== MXAN_7297 (STAS/SEC14 domain-containing protein), Myxococcus xanthus [Q1CW13] ==

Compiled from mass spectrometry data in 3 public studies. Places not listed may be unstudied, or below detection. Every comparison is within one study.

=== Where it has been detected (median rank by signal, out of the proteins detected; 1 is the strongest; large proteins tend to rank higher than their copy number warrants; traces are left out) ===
cultured cells — #1000 of 4300 (3 studies, 960 to 1000)

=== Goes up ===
ddiA deletion vs wild type [exponentially growing suspension cultures of Myxococcus xanthus DK1622 in CTT medium]: 2.2-fold (n=4)
ddiA deletion vs wild type, both treated with mitomycin C for 5 h [exponentially growing suspension cultures of Myxococcus xanthus DK1622 in CTT medium]: 2.2-fold (n=4)

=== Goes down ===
mitomycin C (5 h) vs untreated [exponentially growing suspension cultures of Myxococcus xanthus DK1622 in CTT medium]: 1.9-fold (n=4)